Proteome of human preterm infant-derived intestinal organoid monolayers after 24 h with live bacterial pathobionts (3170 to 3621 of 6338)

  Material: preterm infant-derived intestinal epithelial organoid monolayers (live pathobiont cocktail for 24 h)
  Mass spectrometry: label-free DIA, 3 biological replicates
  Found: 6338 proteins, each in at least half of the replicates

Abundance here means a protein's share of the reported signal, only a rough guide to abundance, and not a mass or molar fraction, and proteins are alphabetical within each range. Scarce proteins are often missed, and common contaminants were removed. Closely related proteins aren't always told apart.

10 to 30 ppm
  AARSD1, Alanyl-tRNA editing protein Aarsd1 [Q9BTE6]
  ABCB10, ATP-binding cassette sub-family B member 10, mitochondrial [Q9NRK6]
  ABCF3, ATP-binding cassette sub-family F member 3 [Q9NUQ8]
  ACSF3, Malonate--CoA ligase ACSF3, mitochondrial [Q4G176]
  ACYP1, Acylphosphatase-1 [P07311]
  ADAM15, Disintegrin and metalloproteinase domain-containing protein 15 [Q13444]
  ADK, Adenosine kinase [P55263]
  ADO, 2-aminoethanethiol dioxygenase [Q96SZ5]
  AGA, N(4)-(beta-N-acetylglucosaminyl)-L-asparaginase [P20933]
  AGO2, Protein argonaute-2 [Q9UKV8]
  AKAP13, A-kinase anchor protein 13 [Q12802]
  ALCAM, CD166 antigen [Q13740]
  ALDH1L1, Cytosolic 10-formyltetrahydrofolate dehydrogenase [O75891]
  ALG9, Alpha-1,2-mannosyltransferase ALG9 [Q9H6U8]
  ANKFY1, Rabankyrin-5 [Q9P2R3]
  ANKRD17/ANKHD1, Ankyrin repeat domain-containing protein 17 [O75179]
  AP1S3, AP-1 complex subunit sigma-3 [Q96PC3]
  AP3M2, AP-3 complex subunit mu-2 [P53677]
  ARFGEF1, Brefeldin A-inhibited guanine nucleotide-exchange protein 1 [Q9Y6D6]
  ARHGAP26, Rho GTPase-activating protein 26 [Q9UNA1]
  ARHGAP5, Rho GTPase-activating protein 5 [Q13017]
  ARHGEF11, Rho guanine nucleotide exchange factor 11 [O15085]
  ARHGEF12, Rho guanine nucleotide exchange factor 12 [Q9NZN5]
  ARHGEF2, Rho guanine nucleotide exchange factor 2 [Q92974]
  ARHGEF5, Rho guanine nucleotide exchange factor 5 [Q12774]
  ARMC8, Armadillo repeat-containing protein 8 [Q8IUR7]
  ARRDC1, Arrestin domain-containing protein 1 [Q8N5I2]
  ASCC3, Activating signal cointegrator 1 complex subunit 3 [Q8N3C0]
  ASMTL, Probable bifunctional dTTP/UTP pyrophosphatase/methyltransferase protein [O95671]
  ATG16L1, Autophagy-related protein 16-1 [Q676U5]
  ATOX1, Copper transport protein ATOX1 [O00244]
  ATP11A, Phospholipid-transporting ATPase IH [P98196]
  ATP6V1C1, V-type proton ATPase subunit C 1 [P21283]
  ATXN10, Ataxin-10 [Q9UBB4]
  AZGP1, Zinc-alpha-2-glycoprotein [P25311]
  B3GAT3, Galactosylgalactosylxylosylprotein 3-beta-glucuronosyltransferase 3 [O94766]
  B4GALT4, Beta-1,4-galactosyltransferase 4 [O60513]
  BAG2, BAG family molecular chaperone regulator 2 [O95816]
  BAK1, Bcl-2 homologous antagonist/killer [Q16611]
  BCL2L15, Bcl-2-like protein 15 [Q5TBC7]
  BCS1L, Mitochondrial chaperone BCS1 [Q9Y276]
  BET1, BET1 homolog [O15155]
  BET1L, BET1-like protein [Q9NYM9]
  BIN3, Bridging integrator 3 [Q9NQY0]
  C1GALT1, Glycoprotein-N-acetylgalactosamine 3-beta-galactosyltransferase 1 [Q9NS00]
  C2CD2L, Phospholipid transfer protein C2CD2L [O14523]
  C6orf120, UPF0669 protein C6orf120 [Q7Z4R8]
  C6orf132, Uncharacterized protein C6orf132 [Q5T0Z8]
  CASP10, Caspase-10 [Q92851]
  CBX1, Chromobox protein homolog 1 [P83916]
  CCDC22, Coiled-coil domain-containing protein 22 [O60826]
  CCDC25, Coiled-coil domain-containing protein 25 [Q86WR0]
  CCL20, C-C motif chemokine 20 [P78556]
  CD58, Lymphocyte function-associated antigen 3 [P19256]
  CD81, CD81 antigen [P60033]
  CDC42EP4, Cdc42 effector protein 4 [Q9H3Q1]
  CDK9, Cyclin-dependent kinase 9 [P50750]
  CERT1, Ceramide transfer protein [Q9Y5P4]
  CHKB, Choline/ethanolamine kinase [Q9Y259]
  CHMP4C, Charged multivesicular body protein 4c [Q96CF2]
  CHUK, Inhibitor of nuclear factor kappa-B kinase subunit alpha [O15111]
  CMTR2, Cap-specific mRNA (nucleoside-2'-O-)-methyltransferase 2 [Q8IYT2]
  CNOT2, CCR4-NOT transcription complex subunit 2 [Q9NZN8]
  CNOT3, CCR4-NOT transcription complex subunit 3 [O75175]
  CNTROB, Centrobin [Q8N137]
  COBLL1, Cordon-bleu protein-like 1 [Q53SF7]
  COMMD5, COMM domain-containing protein 5 [Q9GZQ3]
  COPS7B, COP9 signalosome complex subunit 7b [Q9H9Q2]
  COQ7, NADPH-dependent 3-demethoxyubiquinone 3-hydroxylase, mitochondrial [Q99807]
  COX15, Heme A synthase COX15 [Q7KZN9]
  CPSF1, Cleavage and polyadenylation specificity factor subunit 1 [Q10570]
  CPSF2, Cleavage and polyadenylation specificity factor subunit 2 [Q9P2I0]
  CROT, Peroxisomal carnitine O-octanoyltransferase [Q9UKG9]
  CSNK1D, Casein kinase I isoform delta [P48730]
  CSTF2/CSTF2T, Cleavage stimulation factor subunit 2 [P33240]
  CSTF3, Cleavage stimulation factor subunit 3 [Q12996]
  CTBS, Di-N-acetylchitobiase [Q01459]
  CUL4B, Cullin-4B [Q13620]
  CYBA, Cytochrome b-245 light chain [P13498]
  CYP2C19, Cytochrome P450 2C19 [P33261]
  DCTN6, Dynactin subunit 6 [O00399]
  DDX3Y, ATP-dependent RNA helicase DDX3Y [O15523]
  DDX54, ATP-dependent RNA helicase DDX54 [Q8TDD1]
  DENND10, DENN domain-containing protein 10 [Q8TCE6]
  DFFA, DNA fragmentation factor subunit alpha [O00273]
  DHODH, Dihydroorotate dehydrogenase (quinone), mitochondrial [Q02127]
  DHX16, Pre-mRNA-splicing factor ATP-dependent RNA helicase DHX16 [O60231]
  DHX38, Pre-mRNA-splicing factor ATP-dependent RNA helicase PRP16 [Q92620]
  DLG3, Disks large homolog 3 [Q92796]
  DNAJC10, DnaJ homolog subfamily C member 10 [Q8IXB1]
  DNAJC19, Mitochondrial import inner membrane translocase subunit TIM14 [Q96DA6]
  DNAJC2, DnaJ homolog subfamily C member 2 [Q99543]
  DNAJC5, DnaJ homolog subfamily C member 5 [Q9H3Z4]
  DNAJC8, DnaJ homolog subfamily C member 8 [O75937]
  DNTTIP2, Deoxynucleotidyltransferase terminal-interacting protein 2 [Q5QJE6]
  DPAGT1, UDP-N-acetylglucosamine--dolichyl-phosphate N-acetylglucosaminephosphotransferase [Q9H3H5]
  DPCD, Protein DPCD [Q9BVM2]
  DPF2, Zinc finger protein ubi-d4 [Q92785]
  DRAP1, Dr1-associated corepressor [Q14919]
  DTD1, D-aminoacyl-tRNA deacylase 1 [Q8TEA8]
  EFNB2, Ephrin-B2 [P52799]
  EIF1AX, Eukaryotic translation initiation factor 1A, X-chromosomal [P47813]
  EIF2B1, Translation initiation factor eIF2B subunit alpha [Q14232]
  EIF2B2, Translation initiation factor eIF2B subunit beta [P49770]
  ELP3, Elongator complex protein 3 [Q9H9T3]
  ENAH, Protein enabled homolog [Q8N8S7]
  ENOSF1, Mitochondrial enolase superfamily member 1 [Q7L5Y1]
  ENSA, Alpha-endosulfine [O43768]
  ERAP2, Endoplasmic reticulum aminopeptidase 2 [Q6P179]
  ERBB3, Receptor tyrosine-protein kinase erbB-3 [P21860]
  ERGIC2, Endoplasmic reticulum-Golgi intermediate compartment protein 2 [Q96RQ1]
  ERI1, 3'-5' exoribonuclease 1 [Q8IV48]
  ERLEC1, Endoplasmic reticulum lectin 1 [Q96DZ1]
  EXOC6B, Exocyst complex component 6B [Q9Y2D4]
  EXOC8, Exocyst complex component 8 [Q8IYI6]
  FADS6, Fatty acid desaturase 6 [Q8N9I5]
  FAM83B, Protein FAM83B [Q5T0W9]
  FAM98C, Protein FAM98C [Q17RN3]
  FARP2, FERM, ARHGEF and pleckstrin domain-containing protein 2 [O94887]
  FASTKD5, FAST kinase domain-containing protein 5, mitochondrial [Q7L8L6]
  FBXO22, F-box only protein 22 [Q8NEZ5]
  FECH, Ferrochelatase, mitochondrial [P22830]
  FERMT1, Fermitin family homolog 1 [Q9BQL6]
  FGFBP1, Fibroblast growth factor-binding protein 1 [Q14512]
  FKBP11, Peptidyl-prolyl cis-trans isomerase FKBP11 [Q9NYL4]
  FKBP15, FK506-binding protein 15 [Q5T1M5]
  FKBP9, Peptidyl-prolyl cis-trans isomerase FKBP9 [O95302]
  FLAD1, FAD synthase [Q8NFF5]
  FLOT1, Flotillin-1 [O75955]
  FMO5, Flavin-containing monooxygenase 5 [P49326]
  FN3KRP, Ketosamine-3-kinase [Q9HA64]
  FNTB, Protein farnesyltransferase subunit beta [P49356]
  GATAD2A, Transcriptional repressor p66-alpha [Q86YP4]
  GCDH, Glutaryl-CoA dehydrogenase, mitochondrial [Q92947]
  GEMIN5, Gem-associated protein 5 [Q8TEQ6]
  GFM2, Ribosome-releasing factor 2, mitochondrial [Q969S9]
  GGA1, ADP-ribosylation factor-binding protein GGA1 [Q9UJY5]
  GGCX, Vitamin K-dependent gamma-carboxylase [P38435]
  GIT1, ARF GTPase-activating protein GIT1 [Q9Y2X7]
  GLTPD2, Glycolipid transfer protein domain-containing protein 2 [A6NH11]
  GOSR2, Golgi SNAP receptor complex member 2 [O14653]
  GPD1, Glycerol-3-phosphate dehydrogenase [NAD(+)], cytoplasmic [P21695]
  GPHN, Gephyrin [Q9NQX3]
  GRIPAP1, GRIP1-associated protein 1 [Q4V328]
  GSK3B, Glycogen synthase kinase-3 beta [P49841]
  HACL1, 2-hydroxyacyl-CoA lyase 1 [Q9UJ83]
  HBS1L, HBS1-like protein [Q9Y450]
  HEATR5B, HEAT repeat-containing protein 5B [Q9P2D3]
  HTRA2, Serine protease HTRA2, mitochondrial [O43464]
  HYI, Putative hydroxypyruvate isomerase [Q5T013]
  ICMT, Protein-S-isoprenylcysteine O-methyltransferase [O60725]
  IGSF8, Immunoglobulin superfamily member 8 [Q969P0]
  IL18, Interleukin-18 [Q14116]
  IMPA2, Inositol monophosphatase 2 [O14732]
  INPP4B, Inositol polyphosphate 4-phosphatase type II [O15327]
  IRF3, Interferon regulatory factor 3 [Q14653]
  ISCU, Iron-sulfur cluster assembly enzyme ISCU [Q9H1K1]
  ITPA, Inosine triphosphate pyrophosphatase [Q9BY32]
  ITPKA, Inositol-trisphosphate 3-kinase A [P23677]
  IWS1, Protein IWS1 homolog [Q96ST2]
  JAGN1, Protein jagunal homolog 1 [Q8N5M9]
  KDELR3, ER lumen protein-retaining receptor 3 [O43731]
  KIDINS220, Kinase D-interacting substrate of 220 kDa [Q9ULH0]
  KIF4A, Chromosome-associated kinesin KIF4A [O95239]
  KRTCAP3, Keratinocyte-associated protein 3 [Q53RY4]
  LAMTOR4, Ragulator complex protein LAMTOR4 [Q0VGL1]
  LANCL2, LanC-like protein 2 [Q9NS86]
  LARP1, La-related protein 1 [Q6PKG0]
  LARP7, La-related protein 7 [Q4G0J3]
  LARS2, Leucine--tRNA ligase, mitochondrial [Q15031]
  LGALS9, Galectin-9 [O00182]
  LGALSL, Galectin-related protein [Q3ZCW2]
  LIMS1, LIM and senescent cell antigen-like-containing domain protein 1 [P48059]
  LMF2, Lipase maturation factor 2 [Q9BU23]
  LPIN1, Phosphatidate phosphatase LPIN1 [Q14693]
  LRCH4, Leucine-rich repeat and calponin homology domain-containing protein 4 [O75427]
  LRRC40, Leucine-rich repeat-containing protein 40 [Q9H9A6]
  LRRC57, Leucine-rich repeat-containing protein 57 [Q8N9N7]
  LRRC75A, Leucine-rich repeat-containing protein 75A [Q8NAA5]
  LYAR, Cell growth-regulating nucleolar protein [Q9NX58]
  LYSMD3, LysM and putative peptidoglycan-binding domain-containing protein 3 [Q7Z3D4]
  MAD1L1, Mitotic spindle assembly checkpoint protein MAD1 [Q9Y6D9]
  MAN1A2, Mannosyl-oligosaccharide 1,2-alpha-mannosidase IB [O60476]
  MAPK8, Mitogen-activated protein kinase 8 [P45983]
  MELTF, Melanotransferrin [P08582]
  MEMO1, Protein MEMO1 [Q9Y316]
  METTL26, Methyltransferase-like 26 [Q96S19]
  MICALL2, MICAL-like protein 2 [Q8IY33]
  MICU1, Calcium uptake protein 1, mitochondrial [Q9BPX6]
  MIPEP, Mitochondrial intermediate peptidase [Q99797]
  MMP14, Matrix metalloproteinase-14 [P50281]
  MMP15, Matrix metalloproteinase-15 [P51511]
  MOSPD2, Motile sperm domain-containing protein 2 [Q8NHP6]
  MROH1, Maestro heat-like repeat-containing protein family member 1 [Q8NDA8]
  MRPL1, Large ribosomal subunit protein uL1m [Q9BYD6]
  MRPL10, Large ribosomal subunit protein uL10m [Q7Z7H8]
  MRPL16, Large ribosomal subunit protein uL16m [Q9NX20]
  MRPL27, Large ribosomal subunit protein bL27m [Q9P0M9]
  MRPL3, Large ribosomal subunit protein uL3m [P09001]
  MRPL34, Large ribosomal subunit protein bL34m [Q9BQ48]
  MRPL40, Large ribosomal subunit protein mL40 [Q9NQ50]
  MRPS12, Small ribosomal subunit protein uS12m [O15235]
  MRPS14, Small ribosomal subunit protein uS14m [O60783]
  MRPS18B, Small ribosomal subunit protein mS40 [Q9Y676]
  MRPS21, Small ribosomal subunit protein bS21m [P82921]
  MRPS24, Small ribosomal subunit protein uS3m [Q96EL2]
  MRPS25, Small ribosomal subunit protein mS25 [P82663]
  MRPS30, Large ribosomal subunit protein mL65 [Q9NP92]
  MRPS9, Small ribosomal subunit protein uS9m [P82933]
  MST1R, Macrophage-stimulating protein receptor [Q04912]
  MT1F, Metallothionein-1F [P04733]
  MTFR1L, Mitochondrial fission regulator 1-like [Q9H019]
  MTIF2, Translation initiation factor IF-2, mitochondrial [P46199]
  MTM1, Myotubularin [Q13496]
  MTOR, Serine/threonine-protein kinase mTOR [P42345]
  MTRES1, Mitochondrial transcription rescue factor 1 [Q9P0P8]
  MYH11, Myosin-11 [P35749]
  NAA25, N-alpha-acetyltransferase 25, NatB auxiliary subunit [Q14CX7]
  NADK2, NAD kinase 2, mitochondrial [Q4G0N4]
  NAGK, N-acetyl-D-glucosamine kinase [Q9UJ70]
  NAGLU, Alpha-N-acetylglucosaminidase [P54802]
  NAT10, RNA cytidine acetyltransferase [Q9H0A0]
  NAXD, ATP-dependent (S)-NAD(P)H-hydrate dehydratase [Q8IW45]
  NBEAL1, Neurobeachin-like protein 1 [Q6ZS30]
  NBEAL2, Neurobeachin-like protein 2 [Q6ZNJ1]
  NCBP1, Nuclear cap-binding protein subunit 1 [Q09161]
  NCBP2, Nuclear cap-binding protein subunit 2 [P52298]
  NCK1, SH2/SH3 adapter protein NCK1 [P16333]
  NCKIPSD, NCK-interacting protein with SH3 domain [Q9NZQ3]
  NDUFA4, Cytochrome c oxidase subunit NDUFA4 [O00483]
  NDUFAB1, Acyl carrier protein, mitochondrial [O14561]
  NEDD4L, E3 ubiquitin-protein ligase NEDD4-like [Q96PU5]
  NFKB2, Nuclear factor NF-kappa-B p100 subunit [Q00653]
  NHERF4, Na(+)/H(+) exchange regulatory cofactor NHE-RF4 [Q86UT5]
  NIPSNAP3A, Protein NipSnap homolog 3A [Q9UFN0]
  NLRP2, NACHT, LRR and PYD domains-containing protein 2 [Q9NX02]
  NMD3, 60S ribosomal export protein NMD3 [Q96D46]
  NMT2, Glycylpeptide N-tetradecanoyltransferase 2 [O60551]
  NUB1, NEDD8 ultimate buster 1 [Q9Y5A7]
  NUBP1, Cytosolic Fe-S cluster assembly factor NUBP1 [P53384]
  NUDCD1, NudC domain-containing protein 1 [Q96RS6]
  NUDT12, NAD-capped RNA hydrolase NUDT12 [Q9BQG2]
  NUFIP2, FMR1-interacting protein NUFIP2 [Q7Z417]
  NUP160, Nuclear pore complex protein Nup160 [Q12769]
  NUP214, Nuclear pore complex protein Nup214 [P35658]
  NUP43, Nucleoporin Nup43 [Q8NFH3]
  OGFR, Opioid growth factor receptor [Q9NZT2]
  OPTN, Optineurin [Q96CV9]
  OSBPL11, Oxysterol-binding protein-related protein 11 [Q9BXB4]
  OTULINL, Inactive ubiquitin thioesterase OTULINL [Q9NUU6]
  OXNAD1, Oxidoreductase NAD-binding domain-containing protein 1 [Q96HP4]
  OXSM, 3-oxoacyl-[acyl-carrier-protein] synthase, mitochondrial [Q9NWU1]
  PACS1, Phosphofurin acidic cluster sorting protein 1 [Q6VY07]
  PAPOLA, Poly(A) polymerase alpha [P51003]
  PARP9, Protein mono-ADP-ribosyltransferase PARP9 [Q8IXQ6]
  PDP1, [Pyruvate dehydrogenase [acetyl-transferring]]-phosphatase 1, mitochondrial [Q9P0J1]
  PELO, Protein pelota homolog [Q9BRX2]
  PELP1, Proline-, glutamic acid- and leucine-rich protein 1 [Q8IZL8]
  PEX12, Peroxisome assembly protein 12 [O00623]
  PEX6, Peroxisomal ATPase PEX6 [Q13608]
  PFDN5, Prefoldin subunit 5 [Q99471]
  PGK2, Phosphoglycerate kinase 2 [P07205]
  PHKA2, Phosphorylase b kinase regulatory subunit alpha, liver isoform [P46019]
  PHYH, Phytanoyl-CoA dioxygenase, peroxisomal [O14832]
  PIGO, GPI ethanolamine phosphate transferase 3, catalytic subunit [Q8TEQ8]
  PIGU, GPI-anchor transamidase component PIGU [Q9H490]
  PIK3AP1, Phosphoinositide 3-kinase adapter protein 1 [Q6ZUJ8]
  PIK3R1, Phosphatidylinositol 3-kinase regulatory subunit alpha [P27986]
  PIK3R4, Phosphoinositide 3-kinase regulatory subunit 4 [Q99570]
  PIN1, Peptidyl-prolyl cis-trans isomerase NIMA-interacting 1 [Q13526]
  PIP4P1, Type 1 phosphatidylinositol 4,5-bisphosphate 4-phosphatase [Q86T03]
  PKIB, cAMP-dependent protein kinase inhibitor beta [Q9C010]
  PLBD2, Putative phospholipase B-like 2 [Q8NHP8]
  PLCG1, 1-phosphatidylinositol 4,5-bisphosphate phosphodiesterase gamma-1 [P19174]
  PLEK2, Pleckstrin-2 [Q9NYT0]
  PLRG1, Pleiotropic regulator 1 [O43660]
  POLDIP3, Polymerase delta-interacting protein 3 [Q9BY77]
  POLR2A, DNA-directed RNA polymerase II subunit RPB1 [P24928]
  POLR2B, DNA-directed RNA polymerase II subunit RPB2 [P30876]
  POLR2E, DNA-directed RNA polymerases I, II, and III subunit RPABC1 [P19388]
  POLR2H, DNA-directed RNA polymerases I, II, and III subunit RPABC3 [P52434]
  PPFIBP2, Liprin-beta-2 [Q8ND30]
  PPIE, Peptidyl-prolyl cis-trans isomerase E [Q9UNP9]
  PPP3CB, Serine/threonine-protein phosphatase 2B catalytic subunit beta isoform [P16298]
  PPP6R2, Serine/threonine-protein phosphatase 6 regulatory subunit 2 [O75170]
  PRKAB1, 5'-AMP-activated protein kinase subunit beta-1 [Q9Y478]
  PRKACG, cAMP-dependent protein kinase catalytic subunit gamma [P22612]
  PRKCZ, Protein kinase C zeta type [Q05513]
  PRKRA, Interferon-inducible double-stranded RNA-dependent protein kinase activator A [O75569]
  PRPF3, U4/U6 small nuclear ribonucleoprotein Prp3 [O43395]
  PRPF38B, Pre-mRNA-splicing factor 38B [Q5VTL8]
  PRPF4, U4/U6 small nuclear ribonucleoprotein Prp4 [O43172]
  PRRC2A, Protein PRRC2A [P48634]
  PSEN1, Presenilin-1 [P49768]
  PTGFRN, Prostaglandin F2 receptor negative regulator [Q9P2B2]
  PTGR3, Prostaglandin reductase 3 [Q8N4Q0]
  PTPN23, Tyrosine-protein phosphatase non-receptor type 23 [Q9H3S7]
  QPCTL, Glutaminyl-peptide cyclotransferase-like protein [Q9NXS2]
  RAB11FIP1, Rab11 family-interacting protein 1 [Q6WKZ4]
  RAB11FIP4, Rab11 family-interacting protein 4 [Q86YS3]
  RAB13, Ras-related protein Rab-13 [P51153]
  RAB17, Ras-related protein Rab-17 [Q9H0T7]
  RAB35, Ras-related protein Rab-35 [Q15286]
  RABGAP1L, Rab GTPase-activating protein 1-like [Q5R372]
  RABGGTB, Geranylgeranyl transferase type-2 subunit beta [P53611]
  RALGAPB, Ral GTPase-activating protein subunit beta [Q86X10]
  RANBP3, Ran-binding protein 3 [Q9H6Z4]
  RANGAP1, Ran GTPase-activating protein 1 [P46060]
  RAP1GDS1, Rap1 GTPase-GDP dissociation stimulator 1 [P52306]
  RAPH1, Ras-associated and pleckstrin homology domains-containing protein 1 [Q70E73]
  RASA1, Ras GTPase-activating protein 1 [P20936]
  RBBP7, Histone-binding protein RBBP7 [Q16576]
  RBM22, Pre-mRNA-splicing factor RBM22 [Q9NW64]
  RBM33, RNA-binding protein 33 [Q96EV2]
  RCE1, CAAX prenyl protease 2 [Q9Y256]
  RDH13, Retinol dehydrogenase 13 [Q8NBN7]
  RECQL, ATP-dependent DNA helicase Q1 [P46063]
  REN, Renin [P00797]
  REPS1, RalBP1-associated Eps domain-containing protein 1 [Q96D71]
  RILP, Rab-interacting lysosomal protein [Q96NA2]
  RIMOC1, RAB7A-interacting MON1-CCZ1 complex subunit 1 [A6NDU8]
  RNF123, E3 ubiquitin-protein ligase RNF123 [Q5XPI4]
  RNF170, E3 ubiquitin-protein ligase RNF170 [Q96K19]
  RNF213, E3 ubiquitin-protein ligase RNF213 [Q63HN8]
  ROMO1, Reactive oxygen species modulator 1 [P60602]
  RPA3, Replication protein A 14 kDa subunit [P35244]
  RPS6KA5, Ribosomal protein S6 kinase alpha-5 [O75582]
  RRAGC, Ras-related GTP-binding protein C [Q9HB90]
  RSL1D1, Ribosomal L1 domain-containing protein 1 [O76021]
  SBF1, Myotubularin-related protein 5 [O95248]
  SCAMP1, Secretory carrier-associated membrane protein 1 [O15126]
  SCYL2, SCY1-like protein 2 [Q6P3W7]
  SDF2, Stromal cell-derived factor 2 [Q99470]
  SDR39U1, Epimerase family protein SDR39U1 [Q9NRG7]
  SEH1L, Nucleoporin SEH1 [Q96EE3]
  SELENOK, Selenoprotein K [Q9Y6D0]
  SEPSECS, O-phosphoseryl-tRNA(Sec) selenium transferase [Q9HD40]
  SEPTIN8, Septin-8 [Q92599]
  SETD3, Actin-histidine N-methyltransferase [Q86TU7]
  SH2D3A, SH2 domain-containing protein 3A [Q9BRG2]
  SHFL, Shiftless antiviral inhibitor of ribosomal frameshifting protein [Q9NUL5]
  SIRT5, NAD-dependent protein deacylase sirtuin-5, mitochondrial [Q9NXA8]
  SLC2A5, Solute carrier family 2, facilitated glucose transporter member 5 [P22732]
  SLC35B3, Adenosine 3'-phospho 5'-phosphosulfate transporter 2 [Q9H1N7]
  SLC35C1, GDP-fucose transporter 1 [Q96A29]
  SLC35E1, Solute carrier family 35 member E1 [Q96K37]
  SLC35F5, Solute carrier family 35 member F5 [Q8WV83]
  SLC39A5, Zinc transporter ZIP5 [Q6ZMH5]
  SLC41A3, Solute carrier family 41 member 3 [Q96GZ6]
  SLC7A4, Cationic amino acid transporter 4 [O43246]
  SMAD2, Mothers against decapentaplegic homolog 2 [Q15796]
  SMAP2, Stromal membrane-associated protein 2 [Q8WU79]
  SMARCA4, SWI/SNF-related matrix-associated actin-dependent regulator of chromatin subfamily A member 4 [P51532]
  SMARCB1, SWI/SNF-related matrix-associated actin-dependent regulator of chromatin subfamily B member 1 [Q12824]
  SMPD1, Sphingomyelin phosphodiesterase [P17405]
  SMPDL3A, Cyclic GMP-AMP phosphodiesterase SMPDL3A [Q92484]
  SMPDL3B, Acid sphingomyelinase-like phosphodiesterase 3b [Q92485]
  SNRPC, U1 small nuclear ribonucleoprotein C [P09234]
  SNX7, Sorting nexin-7 [Q9UNH6]
  SOCS6, Suppressor of cytokine signaling 6 [O14544]
  SORT1, Sortilin [Q99523]
  SP100, Nuclear autoantigen Sp-100 [P23497]
  SPG7, Mitochondrial inner membrane m-AAA protease component paraplegin [Q9UQ90]
  SPRYD4, SPRY domain-containing protein 4 [Q8WW59]
  SPTLC2, Serine palmitoyltransferase 2 [O15270]
  SQSTM1, Sequestosome-1 [Q13501]
  SREK1, Splicing regulatory glutamine/lysine-rich protein 1 [Q8WXA9]
  STAG1, Cohesin subunit SA-1 [Q8WVM7]
  STARD4, StAR-related lipid transfer protein 4 [Q96DR4]
  STRBP, Spermatid perinuclear RNA-binding protein [Q96SI9]
  STRN4, Striatin-4 [Q9NRL3]
  STX17, Syntaxin-17 [P56962]
  SYTL4, Synaptotagmin-like protein 4 [Q96C24]
  TANC1, Protein TANC1 [Q9C0D5]
  TAP2, Antigen peptide transporter 2 [Q03519]
  TAPBPL, Tapasin-related protein [Q9BX59]
  TBC1D10A, TBC1 domain family member 10A [Q9BXI6]
  TBC1D8B, TBC1 domain family member 8B [Q0IIM8]
  TBCB, Tubulin-folding cofactor B [Q99426]
  TBL1XR1, F-box-like/WD repeat-containing protein TBL1XR1 [Q9BZK7]
  TCOF1, Treacle protein [Q13428]
  TFB1M, Dimethyladenosine transferase 1, mitochondrial [Q8WVM0]
  TGOLN2, Trans-Golgi network integral membrane protein 2 [O43493]
  THOC2, THO complex subunit 2 [Q8NI27]
  THOC6, THO complex subunit 6 [Q86W42]
  TJAP1, Tight junction-associated protein 1 [Q5JTD0]
  TMBIM6, Bax inhibitor 1 [P55061]
  TMEM126A, Transmembrane protein 126A [Q9H061]
  TMEM141, Transmembrane protein 141 [Q96I45]
  TMEM14C, Transmembrane protein 14C [Q9P0S9]
  TMEM179B, Transmembrane protein 179B [Q7Z7N9]
  TMEM209, Transmembrane protein 209 [Q96SK2]
  TMEM30A, Cell cycle control protein 50A [Q9NV96]
  TMEM65, Transmembrane protein 65 [Q6PI78]
  TMEM87A, Transmembrane protein 87A [Q8NBN3]
  TMTC3, Protein O-mannosyl-transferase TMTC3 [Q6ZXV5]
  TNFRSF10B, Tumor necrosis factor receptor superfamily member 10B [O14763]
  TOM1L2, TOM1-like protein 2 [Q6ZVM7]
  TOP2B, DNA topoisomerase 2-beta [Q02880]
  TP53BP1, TP53-binding protein 1 [Q12888]
  TRADD, Tumor necrosis factor receptor type 1-associated DEATH domain protein [Q15628]
  TRAF6, TNF receptor-associated factor 6 [Q9Y4K3]
  TRAPPC2L, Trafficking protein particle complex subunit 2-like protein [Q9UL33]
  TRIOBP, TRIO and F-actin-binding protein [Q9H2D6]
  TRIP11, Thyroid receptor-interacting protein 11 [Q15643]
  TRMT112, Multifunctional methyltransferase subunit TRM112-like protein [Q9UI30]
  TRNT1, CCA tRNA nucleotidyltransferase 1, mitochondrial [Q96Q11]
  TSKU, Tsukushi [Q8WUA8]
  TSNAX, Translin-associated protein X [Q99598]
  TSPAN6, Tetraspanin-6 [O43657]
  TSPY2/TSPY3/TSPY4/…, Testis-specific Y-encoded protein 2 [A6NKD2]
  TTC19, Tetratricopeptide repeat protein 19, mitochondrial [Q6DKK2]
  TTN, Titin [Q8WZ42]
  TUBGCP2, Gamma-tubulin complex component 2 [Q9BSJ2]
  TVP23C/TVP23B, Golgi apparatus membrane protein TVP23 homolog C [Q96ET8]
  TXNL4A, Thioredoxin-like protein 4A [P83876]
  TYMP, Thymidine phosphorylase [P19971]
  UBE2G2, Ubiquitin-conjugating enzyme E2 G2 [P60604]
  UBE3C, Ubiquitin-protein ligase E3C [Q15386]
  UBFD1, Ubiquitin domain-containing protein UBFD1 [O14562]
  UBTF, Nucleolar transcription factor 1 [P17480]
  UEVLD, Ubiquitin-conjugating enzyme E2 variant 3 [Q8IX04]
  UFSP2, Ufm1-specific protease 2 [Q9NUQ7]
  UGT1A6, UDP-glucuronosyltransferase 1A6 [P19224]
  UGT8, 2-hydroxyacylsphingosine 1-beta-galactosyltransferase [Q16880]
  USE1, Vesicle transport protein USE1 [Q9NZ43]
  VAC14, Protein VAC14 homolog [Q08AM6]
  VCPIP1, Deubiquitinating protein VCPIP1 [Q96JH7]
  VPS26B, Vacuolar protein sorting-associated protein 26B [Q4G0F5]
  VPS33A, Vacuolar protein sorting-associated protein 33A [Q96AX1]
  VPS33B, Vacuolar protein sorting-associated protein 33B [Q9H267]
  VPS35L, VPS35 endosomal protein-sorting factor-like [Q7Z3J2]
  VPS37C, Vacuolar protein sorting-associated protein 37C [A5D8V6]
  VPS52, Vacuolar protein sorting-associated protein 52 homolog [Q8N1B4]
  WARS2, Tryptophan--tRNA ligase, mitochondrial [Q9UGM6]
  WASHC3, WASH complex subunit 3 [Q9Y3C0]
  WASHC4, WASH complex subunit 4 [Q2M389]
  WDR18, WD repeat-containing protein 18 [Q9BV38]
  WDR26, WD repeat-containing protein 26 [Q9H7D7]
  WDR45B, WD repeat domain phosphoinositide-interacting protein 3 [Q5MNZ6]
  WRNIP1, ATPase WRNIP1 [Q96S55]
  XPO4, Exportin-4 [Q9C0E2]
  XRN1, 5'-3' exoribonuclease 1 [Q8IZH2]
  YTHDF3, YTH domain-containing family protein 3 [Q7Z739]
  YY1, Transcriptional repressor protein YY1 [P25490]
  ZDHHC20, Palmitoyltransferase ZDHHC20 [Q5W0Z9]
  ZDHHC3, Palmitoyltransferase ZDHHC3 [Q9NYG2]
  ZNF326, DBIRD complex subunit ZNF326 [Q5BKZ1]
  ZNF395, Zinc finger protein 395 [Q9H8N7]
  ZNF593, Zinc finger protein 593 [O00488]
  ZPR1, Zinc finger protein ZPR1 [O75312]
  ZW10, Centromere/kinetochore protein zw10 homolog [O43264]